# At1g50570 At1g50570, Arabidopsis thaliana

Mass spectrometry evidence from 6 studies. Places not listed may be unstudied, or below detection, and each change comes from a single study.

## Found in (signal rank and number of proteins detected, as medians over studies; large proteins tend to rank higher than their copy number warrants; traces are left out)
- leaf	no. 2600 of 4300 (1 study)
- whole plant	no. 3700 of 8500 (2 studies, 3600 to 3700)

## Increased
- leaves of 28-day-old Arabidopsis thaliana plants; pNHP2 line vs wild type: quantified only in pNHP2 (n=3)
- Arabidopsis thaliana plants; carbon starvation vs control with carbon, in atg5 knockout: 1.6-fold (n=4)
- Arabidopsis thaliana plants; nitrogen starvation vs control with nitrogen, in atg7 knockout: 1.9-fold (n=4)

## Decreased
- Arabidopsis thaliana Col-0 plants; carbon starvation vs control with carbon: quantified only in control (n=4)

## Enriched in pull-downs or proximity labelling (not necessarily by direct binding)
- streptavidin-enriched biotinylated proteins from aerial parts of estradiol-induced transgenic Arabidopsis thaliana plants; MKK2-TurboID pull-down vs TurboID alone: quantified only in MKK2-TurboID (n=3)

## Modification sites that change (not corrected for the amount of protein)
- S359 and/or T372 phosphorylation (AT1G50570): Arabidopsis thaliana suspension cell cultures; phosphite vs phosphate-starved: 8.2-fold higher (n=3)
- S359 and/or T372 phosphorylation (AT1G50570): Arabidopsis thaliana suspension cell cultures; phosphate vs phosphite: 4.4-fold lower (n=3)